# Bacillus subtilis Phosphoribosylformylglycinamidine synthase subunit PurL (purL)

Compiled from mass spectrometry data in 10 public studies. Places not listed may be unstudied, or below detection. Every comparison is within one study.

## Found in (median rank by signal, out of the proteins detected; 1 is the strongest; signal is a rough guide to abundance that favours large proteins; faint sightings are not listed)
pellicle biofilm  no. 55 of 2500 (1 study)
cultured cells  no. 500 of 1700 (5 studies, 53 to 1000)
spores and germinating cells  no. 690 of 1500 (1 study)
spores  no. 830 of 1800 (1 study)

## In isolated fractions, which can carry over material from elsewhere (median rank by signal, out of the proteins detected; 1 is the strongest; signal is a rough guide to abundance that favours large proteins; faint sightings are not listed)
cultured cells, cytosol  no. 120 of 1100 (1 study)

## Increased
transition phase vs late exponential phase, wild type — Bacillus subtilis 168 cells grown in LB — 1.7x (n=4)
transition phase vs late exponential phase, ymcA deletion — Bacillus subtilis 168 cells grown in LB — 4x (n=4)
transition phase vs late exponential phase, (p)ppGpp0 ymcA double mutant — Bacillus subtilis 168 cells grown in LB — 1.6x (n=4)
20 h vs 8 h of biofilm growth — pellicle biofilm of Bacillus subtilis NCIB 3610 — 1.7x (n=3)

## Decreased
3% ethanol (60 min) vs untreated, in rsbRA/rsbS stop-codon strain — Bacillus subtilis PY79 cells with stop codons in rsbRA and rsbS and deletion of other stressosome components — 1.5x (n=3)
ymcA deletion vs wild type, before heat shock — Bacillus subtilis cultures grown in LB medium at 37 °C — 3.1x (n=3)
ymcA deletion vs wild type, late exponential phase — Bacillus subtilis 168 cells grown in LB — 2.1x (n=4)
ymcA deletion vs (p)ppGpp0 parent, late exponential phase — Bacillus subtilis 168 cells grown in LB — 3.7x (n=4)